**Cricetulus griseus Calpain small subunit 1-like protein (H671_20914)**

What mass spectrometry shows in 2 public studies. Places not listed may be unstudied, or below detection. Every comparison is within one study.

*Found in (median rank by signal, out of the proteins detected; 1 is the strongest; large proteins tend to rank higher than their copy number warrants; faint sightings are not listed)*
CHO-K1 cells	#380 of 910 (1 study)
CHO cells	#780 of 1200 (1 study)

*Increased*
CHO-K1 cells from 2 L bioreactor fed-batch cultivations | day 7 vs day 3 of fed-batch cultivation | 1.7x (n=3)

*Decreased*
CHO DP-12 cells in fed-batch suspension culture, day 8 | concentrated feed (hyperosmolality) vs control medium addition, day 8 | 2x (n=4)